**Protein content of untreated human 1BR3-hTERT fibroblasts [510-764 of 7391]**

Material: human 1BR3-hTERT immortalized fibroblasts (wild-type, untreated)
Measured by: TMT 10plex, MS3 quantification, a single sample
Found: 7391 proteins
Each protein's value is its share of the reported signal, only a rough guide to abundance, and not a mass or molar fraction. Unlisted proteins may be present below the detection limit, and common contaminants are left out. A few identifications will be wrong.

RPL24 (Large ribosomal subunit protein eL24) [P83731]: 410 ppm; TPM4 (Tropomyosin alpha-4 chain) [P67936]: 410 ppm; HNRNPDL (Heterogeneous nuclear ribonucleoprotein D-like) [O14979]: 410 ppm; NCBP1 (Nuclear cap-binding protein subunit 1) [Q09161]: 410 ppm; PSMD13 (26S proteasome non-ATPase regulatory subunit 13) [Q9UNM6]: 410 ppm; CAST (Calpastatin) [P20810]: 410 ppm; RAI14 (Ankycorbin) [Q9P0K7]: 410 ppm; DARS1 (Aspartate--tRNA ligase, cytoplasmic) [P14868]: 410 ppm; ACACA (Acetyl-CoA carboxylase 1) [Q13085]: 410 ppm; SAFB2 (Scaffold attachment factor B2) [Q14151]: 410 ppm; PITRM1 (Presequence protease, mitochondrial) [Q5JRX3]: 410 ppm; PSME3 (Proteasome activator complex subunit 3) [P61289]: 400 ppm; NDC80 (Kinetochore protein NDC80 homolog) [O14777]: 400 ppm; NUP214 (Nuclear pore complex protein Nup214) [P35658]: 400 ppm; RPL10A (Large ribosomal subunit protein uL1) [P62906]: 400 ppm.
HNRNPAB (Heterogeneous nuclear ribonucleoprotein A/B) [Q99729]: 400 ppm; DOCK10 (Dedicator of cytokinesis protein 10) [Q96BY6]: 400 ppm; PLOD1 (Procollagen-lysine,2-oxoglutarate 5-dioxygenase 1) [Q02809]: 400 ppm; PUM3 (Pumilio homolog 3) [Q15397]: 400 ppm; PABPC1 (Polyadenylate-binding protein 1) [P11940]: 400 ppm; MYO18A (Unconventional myosin-XVIIIa) [Q92614]: 400 ppm; MCM7 (DNA replication licensing factor MCM7) [P33993]: 400 ppm; IDE (Insulin-degrading enzyme) [P14735]: 400 ppm; BCAP31 (B-cell receptor-associated protein 31) [P51572]: 400 ppm; SRP72 (Signal recognition particle subunit SRP72) [O76094]: 400 ppm; SART1 (U4/U6.U5 tri-snRNP-associated protein 1) [O43290]: 400 ppm; RTRAF (RNA transcription, translation and transport factor protein) [Q9Y224]: 390 ppm; AK2 (Adenylate kinase 2, mitochondrial) [P54819]: 390 ppm; DDX27 (Probable ATP-dependent RNA helicase DDX27) [Q96GQ7]: 390 ppm; MYL6 (Myosin light polypeptide 6) [P60660]: 390 ppm.
NIBAN2 (Protein Niban 2) [Q96TA1]: 390 ppm; USP14 (Ubiquitin carboxyl-terminal hydrolase 14) [P54578]: 390 ppm; SRP68 (Signal recognition particle subunit SRP68) [Q9UHB9]: 390 ppm; SUPT6H (Transcription elongation factor SPT6) [Q7KZ85]: 390 ppm; NUP155 (Nuclear pore complex protein Nup155) [O75694]: 390 ppm; DNAJA1 (DnaJ homolog subfamily A member 1) [P31689]: 390 ppm; CHERP (Calcium homeostasis endoplasmic reticulum protein) [Q8IWX8]: 390 ppm; PTPN1 (Tyrosine-protein phosphatase non-receptor type 1) [P18031]: 390 ppm; EIF3G (Eukaryotic translation initiation factor 3 subunit G) [O75821]: 390 ppm; CIT (Citron Rho-interacting kinase) [O14578]: 390 ppm; NRDC (Nardilysin) [O43847]: 390 ppm; KIF23 (Kinesin-like protein KIF23) [Q02241]: 390 ppm; HSPA1B (Heat shock 70 kDa protein 1B) [P0DMV9]: 390 ppm; FTSJ3 (pre-rRNA 2'-O-ribose RNA methyltransferase FTSJ3) [Q8IY81]: 390 ppm; FUS (RNA-binding protein FUS) [P35637]: 380 ppm.
RAB7A (Ras-related protein Rab-7a) [P51149]: 380 ppm; PDS5B (Sister chromatid cohesion protein PDS5 homolog B) [Q9NTI5]: 380 ppm; PSME1 (Proteasome activator complex subunit 1) [Q06323]: 380 ppm; WBP11 (WW domain-binding protein 11) [Q9Y2W2]: 380 ppm; DDX17 (Probable ATP-dependent RNA helicase DDX17) [Q92841]: 380 ppm; SCRIB (Protein scribble homolog) [Q14160]: 380 ppm; RNPEP (Aminopeptidase B) [Q9H4A4]: 380 ppm; PSAT1 (Phosphoserine aminotransferase) [Q9Y617]: 380 ppm; FERMT2 (Fermitin family homolog 2) [Q96AC1]: 380 ppm; NAP1L1 (Nucleosome assembly protein 1-like 1) [P55209]: 380 ppm; NCAPG (Condensin complex subunit 3) [Q9BPX3]: 380 ppm; DIDO1 (Death-inducer obliterator 1) [Q9BTC0]: 380 ppm; TRAP1 (Heat shock protein 75 kDa, mitochondrial) [Q12931]: 380 ppm; RPS15A (Small ribosomal subunit protein uS8) [P62244]: 380 ppm; RDX (Radixin) [P35241]: 380 ppm.
RPS23 (Small ribosomal subunit protein uS12) [P62266]: 380 ppm; HCFC1 (Host cell factor 1) [P51610]: 380 ppm; FAM120A (Constitutive coactivator of PPAR-gamma-like protein 1) [Q9NZB2]: 380 ppm; ERBIN (Erbin) [Q96RT1]: 380 ppm; SART3 (Spliceosome associated factor 3, U4/U6 recycling protein) [Q15020]: 380 ppm; TOP2B (DNA topoisomerase 2-beta) [Q02880]: 380 ppm; STT3A (Dolichyl-diphosphooligosaccharide--protein glycosyltransferase subunit STT3A) [P46977]: 380 ppm; AIFM1 (Apoptosis-inducing factor 1, mitochondrial) [O95831]: 380 ppm; PPP2R1A (Serine/threonine-protein phosphatase 2A 65 kDa regulatory subunit A alpha isoform) [P30153]: 380 ppm; ALCAM (CD166 antigen) [Q13740]: 380 ppm; TOMM70 (Mitochondrial import receptor subunit TOM70) [O94826]: 380 ppm; PUF60 (Poly(U)-binding-splicing factor PUF60) [Q9UHX1]: 380 ppm; LYAR (Cell growth-regulating nucleolar protein) [Q9NX58]: 380 ppm; PSMD12 (26S proteasome non-ATPase regulatory subunit 12) [O00232]: 380 ppm; CUL1 (Cullin-1) [Q13616]: 380 ppm.
CALM3 (Calmodulin-3) [P0DP25]: 380 ppm; PTPN11 (Tyrosine-protein phosphatase non-receptor type 11) [Q06124]: 380 ppm; DEK (Protein DEK) [P35659]: 380 ppm; CRTAP (Cartilage-associated protein) [O75718]: 380 ppm; RAN (GTP-binding nuclear protein Ran) [P62826]: 370 ppm; POLR1A (DNA-directed RNA polymerase I subunit RPA1) [O95602]: 370 ppm; GRPEL1 (GrpE protein homolog 1, mitochondrial) [Q9HAV7]: 370 ppm; CDC42 (Cell division control protein 42 homolog) [P60953]: 370 ppm; SRSF1 (Serine/arginine-rich splicing factor 1) [Q07955]: 370 ppm; INF2 (Inverted formin-2) [Q27J81]: 370 ppm; PSMD3 (26S proteasome non-ATPase regulatory subunit 3) [O43242]: 370 ppm; HARS1 (Histidine--tRNA ligase, cytoplasmic) [P12081]: 370 ppm; ITGAV (Integrin alpha-V) [P06756]: 370 ppm; ITGA6 (Integrin alpha-6) [P23229]: 370 ppm; SON (Protein SON) [P18583]: 370 ppm.
AP3B1 (AP-3 complex subunit beta-1) [O00203]: 370 ppm; ZYX (Zyxin) [Q15942]: 370 ppm; PSMC6 (26S proteasome regulatory subunit 10B) [P62333]: 370 ppm; HEATR1 (HEAT repeat-containing protein 1) [Q9H583]: 370 ppm; PNN (Pinin) [Q9H307]: 370 ppm; DKC1 (H/ACA ribonucleoprotein complex subunit DKC1) [O60832]: 370 ppm; GSTP1 (Glutathione S-transferase P) [P09211]: 370 ppm; KIF11 (Kinesin-like protein KIF11) [P52732]: 370 ppm; SF3A3 (Splicing factor 3A subunit 3) [Q12874]: 370 ppm; PYGB (Glycogen phosphorylase, brain form) [P11216]: 370 ppm; HSPG2 (Basement membrane-specific heparan sulfate proteoglycan core protein) [P98160]: 370 ppm; RPL10 (Large ribosomal subunit protein uL16) [P27635]: 370 ppm; FBL (rRNA 2'-O-methyltransferase fibrillarin) [P22087]: 370 ppm; TXN (Thioredoxin) [P10599]: 370 ppm; UHRF1 (E3 ubiquitin-protein ligase UHRF1) [Q96T88]: 370 ppm.
NES (Nestin) [P48681]: 370 ppm; ZFR (Zinc finger RNA-binding protein) [Q96KR1]: 370 ppm; RANBP1 (Ran-specific GTPase-activating protein) [P43487]: 370 ppm; PAGE5 (P antigen family member 5) [Q96GU1]: 360 ppm; ETF1 (Eukaryotic peptide chain release factor subunit 1) [P62495]: 360 ppm; ST13 (Hsc70-interacting protein) [P50502]: 360 ppm; PARP4 (Protein mono-ADP-ribosyltransferase PARP4) [Q9UKK3]: 360 ppm; PREP (Prolyl endopeptidase) [P48147]: 360 ppm; GLS (Glutaminase kidney isoform, mitochondrial) [O94925]: 360 ppm; PDAP1 (28 kDa heat- and acid-stable phosphoprotein) [Q13442]: 360 ppm; TAX1BP1 (Tax1-binding protein 1) [Q86VP1]: 360 ppm; TPT1 (Translationally-controlled tumor protein) [P13693]: 360 ppm; TPX2 (Targeting protein for Xklp2) [Q9ULW0]: 360 ppm; TXNDC5 (Thioredoxin domain-containing protein 5) [Q8NBS9]: 360 ppm; COL6A1 (Collagen alpha-1(VI) chain) [P12109]: 360 ppm.
STRAP (Serine-threonine kinase receptor-associated protein) [Q9Y3F4]: 360 ppm; CNN3 (Calponin-3) [Q15417]: 360 ppm; THOC2 (THO complex subunit 2) [Q8NI27]: 360 ppm; CEP170 (Centrosomal protein of 170 kDa) [Q5SW79]: 360 ppm; MTHFD1L (Monofunctional C1-tetrahydrofolate synthase, mitochondrial) [Q6UB35]: 360 ppm; EIF2S2 (Eukaryotic translation initiation factor 2 subunit 2) [P20042]: 360 ppm; RPS4X (Small ribosomal subunit protein eS4, X isoform) [P62701]: 360 ppm; ZNF638 (Zinc finger protein 638) [Q14966]: 360 ppm; GNL2 (Nucleolar GTP-binding protein 2) [Q13823]: 360 ppm; RTN4 (Reticulon-4) [Q9NQC3]: 360 ppm; NOTCH2 (Neurogenic locus notch homolog protein 2) [Q04721]: 350 ppm; AIP (AH receptor-interacting protein) [O00170]: 350 ppm; CLIC4 (Chloride intracellular channel protein 4) [Q9Y696]: 350 ppm; TMOD3 (Tropomodulin-3) [Q9NYL9]: 350 ppm; U2AF2 (Splicing factor U2AF 65 kDa subunit) [P26368]: 350 ppm.
RPL27A (Large ribosomal subunit protein uL15) [P46776]: 350 ppm; NUCB1 (Nucleobindin-1) [Q02818]: 350 ppm; H1-4 (Histone H1.4) [P10412]: 350 ppm; VPS35 (Vacuolar protein sorting-associated protein 35) [Q96QK1]: 350 ppm; DDX24 (ATP-dependent RNA helicase DDX24) [Q9GZR7]: 350 ppm; TBL3 (Transducin beta-like protein 3) [Q12788]: 350 ppm; RACGAP1 (Rac GTPase-activating protein 1) [Q9H0H5]: 350 ppm; HNRNPF (Heterogeneous nuclear ribonucleoprotein F) [P52597]: 350 ppm; PLOD2 (Procollagen-lysine,2-oxoglutarate 5-dioxygenase 2) [O00469]: 350 ppm; ACO2 (Aconitate hydratase, mitochondrial) [Q99798]: 350 ppm; ANP32A (Acidic leucine-rich nuclear phosphoprotein 32 family member A) [P39687]: 350 ppm; YWHAQ (14-3-3 protein theta) [P27348]: 350 ppm; PLIN3 (Perilipin-3) [O60664]: 350 ppm; SUPT5H (Transcription elongation factor SPT5) [O00267]: 350 ppm; PHB1 (Prohibitin 1) [P35232]: 350 ppm.
PSMD11 (26S proteasome non-ATPase regulatory subunit 11) [O00231]: 350 ppm; OXCT1 (Succinyl-CoA:3-ketoacid coenzyme A transferase 1, mitochondrial) [P55809]: 350 ppm; ARPC2 (Actin-related protein 2/3 complex subunit 2) [O15144]: 350 ppm; API5 (Apoptosis inhibitor 5) [Q9BZZ5]: 350 ppm; PRPF40A (Pre-mRNA-processing factor 40 homolog A) [O75400]: 350 ppm; MTA2 (Metastasis-associated protein MTA2) [O94776]: 350 ppm; GPKOW (G-patch domain and KOW motifs-containing protein) [Q92917]: 350 ppm; ATP5PD (ATP synthase peripheral stalk subunit d, mitochondrial) [O75947]: 350 ppm; MYO9B (Unconventional myosin-IXb) [Q13459]: 350 ppm; BAG2 (BAG family molecular chaperone regulator 2) [O95816]: 350 ppm; CBX3 (Chromobox protein homolog 3) [Q13185]: 350 ppm; ITPR3 (Inositol 1,4,5-trisphosphate-gated calcium channel ITPR3) [Q14573]: 350 ppm; SERPINB2 (Plasminogen activator inhibitor 2) [P05120]: 340 ppm; NAP1L4 (Nucleosome assembly protein 1-like 4) [Q99733]: 340 ppm; RCN1 (Reticulocalbin-1) [Q15293]: 340 ppm.
AFG3L2 (Mitochondrial inner membrane m-AAA protease component AFG3L2) [Q9Y4W6]: 340 ppm; TXNRD1 (Thioredoxin reductase 1, cytoplasmic) [Q16881]: 340 ppm; CTNNB1 (Catenin beta-1) [P35222]: 340 ppm; DOCK7 (Dedicator of cytokinesis protein 7) [Q96N67]: 340 ppm; RPN2 (Dolichyl-diphosphooligosaccharide--protein glycosyltransferase subunit 2) [P04844]: 340 ppm; LAP3 (Cytosol aminopeptidase) [P28838]: 340 ppm; APEX1 (DNA repair nuclease/redox regulator APEX1) [P27695]: 340 ppm; PLOD3 (Multifunctional procollagen lysine hydroxylase and glycosyltransferase LH3) [O60568]: 340 ppm; PSMA7 (Proteasome subunit alpha type-7) [O14818]: 340 ppm; PFAS (Phosphoribosylformylglycinamidine synthase) [O15067]: 340 ppm; SUN2 (SUN domain-containing protein 2) [Q9UH99]: 340 ppm; RPAP3 (RNA polymerase II-associated protein 3) [Q9H6T3]: 340 ppm; ITGA5 (Integrin alpha-5) [P08648]: 340 ppm; FAT1 (Protocadherin Fat 1) [Q14517]: 340 ppm; TNPO1 (Transportin-1) [Q92973]: 340 ppm.
VDAC1 (Non-selective voltage-gated ion channel VDAC1) [P21796]: 340 ppm; SPECC1L (Cytospin-A) [Q69YQ0]: 340 ppm; PSMC4 (26S proteasome regulatory subunit 6B) [P43686]: 340 ppm; WARS1 (Tryptophan--tRNA ligase, cytoplasmic) [P23381]: 340 ppm; FKBP4 (Peptidyl-prolyl cis-trans isomerase FKBP4) [Q02790]: 340 ppm; NUP133 (Nuclear pore complex protein Nup133) [Q8WUM0]: 340 ppm; RBM25 (RNA-binding protein 25) [P49756]: 340 ppm; PSMA1 (Proteasome subunit alpha type-1) [P25786]: 340 ppm; TCERG1 (Transcription elongation regulator 1) [O14776]: 340 ppm; SEC23IP (SEC23-interacting protein) [Q9Y6Y8]: 340 ppm; CD109 (CD109 antigen) [Q6YHK3]: 340 ppm; RPL32 (Large ribosomal subunit protein eL32) [P62910]: 340 ppm; EIF5 (Eukaryotic translation initiation factor 5) [P55010]: 340 ppm; PSPC1 (Paraspeckle component 1) [Q8WXF1]: 340 ppm; GOT2 (Aspartate aminotransferase, mitochondrial) [P00505]: 330 ppm.
PDLIM1 (PDZ and LIM domain protein 1) [O00151]: 330 ppm; ROCK1 (Rho-associated protein kinase 1) [Q13464]: 330 ppm; USP5 (Ubiquitin carboxyl-terminal hydrolase 5) [P45974]: 330 ppm; USP10 (Ubiquitin carboxyl-terminal hydrolase 10) [Q14694]: 330 ppm; RAP1GDS1 (Rap1 GTPase-GDP dissociation stimulator 1) [P52306]: 330 ppm; RPS17 (Small ribosomal subunit protein eS17) [P08708]: 330 ppm; DDX6 (Probable ATP-dependent RNA helicase DDX6) [P26196]: 330 ppm; SLK (STE20-like serine/threonine-protein kinase) [Q9H2G2]: 330 ppm; NIBAN1 (Protein Niban 1) [Q9BZQ8]: 330 ppm; SMARCA4 (SWI/SNF-related matrix-associated actin-dependent regulator of chromatin subfamily A member 4) [P51532]: 330 ppm; EHBP1L1 (EH domain-binding protein 1-like protein 1) [Q8N3D4]: 330 ppm; DSP (Desmoplakin) [P15924]: 330 ppm; RRP1 (Ribosomal RNA processing protein 1 homolog A) [P56182]: 330 ppm; STAT1 (Signal transducer and activator of transcription 1-alpha/beta) [P42224]: 330 ppm; DAB2 (Disabled homolog 2) [P98082]: 330 ppm.
HADHB (Trifunctional enzyme subunit beta, mitochondrial) [P55084]: 330 ppm; AKAP9 (A-kinase anchor protein 9) [Q99996]: 330 ppm; RFC5 (Replication factor C subunit 5) [P40937]: 330 ppm; IARS2 (Isoleucine--tRNA ligase, mitochondrial) [Q9NSE4]: 330 ppm; COL3A1 (Collagen alpha-1(III) chain) [P02461]: 330 ppm; PABPC4 (Polyadenylate-binding protein 4) [Q13310]: 330 ppm; UNC45A (Protein unc-45 homolog A) [Q9H3U1]: 330 ppm; YBX1 (Y-box-binding protein 1) [P67809]: 330 ppm; STUB1 (E3 ubiquitin-protein ligase CHIP) [Q9UNE7]: 330 ppm; SPATS2L (SPATS2-like protein) [Q9NUQ6]: 330 ppm; SRSF3 (Serine/arginine-rich splicing factor 3) [P84103]: 330 ppm; DHX38 (Pre-mRNA-splicing factor ATP-dependent RNA helicase PRP16) [Q92620]: 330 ppm; AP2B1 (AP-2 complex subunit beta) [P63010]: 330 ppm; RB1 (Retinoblastoma-associated protein) [P06400]: 320 ppm; MYO1D (Unconventional myosin-Id) [O94832]: 320 ppm.
MPRIP (Myosin phosphatase Rho-interacting protein) [Q6WCQ1]: 320 ppm; TUBB (Tubulin beta chain) [P07437]: 320 ppm; MAGED2 (Melanoma-associated antigen D2) [Q9UNF1]: 320 ppm; ATP13A1 (Endoplasmic reticulum transmembrane helix translocase) [Q9HD20]: 320 ppm; PRP4K (Serine/threonine-protein kinase PRP4 homolog) [Q13523]: 320 ppm; PSME2 (Proteasome activator complex subunit 2) [Q9UL46]: 320 ppm; CPSF7 (Cleavage and polyadenylation specificity factor subunit 7) [Q8N684]: 320 ppm; ACAT1 (Acetyl-CoA acetyltransferase, mitochondrial) [P24752]: 320 ppm; PRPF3 (U4/U6 small nuclear ribonucleoprotein Prp3) [O43395]: 320 ppm; PPFIBP1 (Liprin-beta-1) [Q86W92]: 320 ppm; PSMA4 (Proteasome subunit alpha type-4) [P25789]: 320 ppm; UBE2M (NEDD8-conjugating enzyme Ubc12) [P61081]: 320 ppm; SRP54 (Signal recognition particle subunit SRP54) [P61011]: 320 ppm; SRPRB (Signal recognition particle receptor subunit beta) [Q9Y5M8]: 320 ppm; PTBP1 (Polypyrimidine tract-binding protein 1) [P26599]: 320 ppm.
HP1BP3 (Heterochromatin protein 1-binding protein 3) [Q5SSJ5]: 320 ppm; ATL3 (Atlastin-3) [Q6DD88]: 320 ppm; YWHAG (14-3-3 protein gamma) [P61981]: 320 ppm; PGM2 (Phosphopentomutase) [Q96G03]: 320 ppm; EHD2 (EH domain-containing protein 2) [Q9NZN4]: 320 ppm; NOP16 (Nucleolar protein 16) [Q9Y3C1]: 320 ppm; RNH1 (Ribonuclease inhibitor) [P13489]: 320 ppm; RNF40 (E3 ubiquitin-protein ligase BRE1B) [O75150]: 320 ppm; FEN1 (Flap endonuclease 1) [P39748]: 320 ppm; BOP1 (Ribosome biogenesis protein BOP1) [Q14137]: 320 ppm; OSBP (Oxysterol-binding protein 1) [P22059]: 320 ppm; BTF3 (Transcription factor BTF3) [P20290]: 310 ppm; RTF1 (RNA polymerase-associated protein RTF1 homolog) [Q92541]: 310 ppm; ACTR2 (Actin-related protein 2) [P61160]: 310 ppm; RAD21 (Double-strand-break repair protein rad21 homolog) [O60216]: 310 ppm.